== Phosphatidylinositol species in mouse NIH-3T3 fibroblasts after 24 hours of mitomycin C versus vehicle ==

Mouse NIH-3T3 fibroblasts were treated for 24 hours with mitomycin C, a DNA-crosslinking agent that causes genotoxic stress and apoptosis, or with DMSO vehicle. Phosphatidylinositol (PI) molecular species were measured by targeted LC-MS/MS to follow acyl-chain remodelling during the onset of cell death.

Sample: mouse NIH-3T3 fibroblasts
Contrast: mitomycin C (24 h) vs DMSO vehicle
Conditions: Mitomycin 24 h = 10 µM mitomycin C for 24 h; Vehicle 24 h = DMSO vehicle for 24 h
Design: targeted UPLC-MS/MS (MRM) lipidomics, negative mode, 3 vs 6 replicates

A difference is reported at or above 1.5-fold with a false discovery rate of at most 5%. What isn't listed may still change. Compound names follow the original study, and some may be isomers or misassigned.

Of 12 compounds tested, 3 were higher and none lower in “Mitomycin 24 h” than in “Vehicle 24 h”.

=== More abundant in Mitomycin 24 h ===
PI 18:0_22:6	2.2-fold, 3/3 agree
PI 18:0_20:3	1.6-fold, 3/3 agree
PI 18:0_22:5	1.5-fold, 3/3 agree

The species that rise all pair stearate with a polyunsaturated chain (22:6, 20:3, 22:5), reflecting a shift toward polyunsaturated PI in proportion to total PI; the values are shares of the class, not absolute amounts. Valinomycin at 24 hours shows the same change more strongly, and thapsigargin at 24 hours shows a similar rise.